Arabidopsis thaliana VTL5 (Vacuolar iron transporter homolog 2.1) [Q9LSF6]

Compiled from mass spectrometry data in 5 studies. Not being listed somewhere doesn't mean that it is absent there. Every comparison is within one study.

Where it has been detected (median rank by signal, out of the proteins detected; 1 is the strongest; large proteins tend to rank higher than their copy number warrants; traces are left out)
* root; no. 2600 of 4800 (3 studies, 1900 to 4400)

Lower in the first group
* 72 h white light vs 0 h (etiolated) — whole seedlings of Arabidopsis thaliana Col-0 grown 3 days in the dark — 1.6x (n=3)

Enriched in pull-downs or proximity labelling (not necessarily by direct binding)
* CASP1-TurboID vs cytosolic TurboID — streptavidin pull-downs from roots of Arabidopsis thaliana seedlings fed biotin — 6.6x (n=3)
* CASP1-TurboID vs plasma membrane TurboID (SYP122) — streptavidin pull-downs from roots of Arabidopsis thaliana seedlings fed biotin — quantified only in CASP1-TurboID (n=3)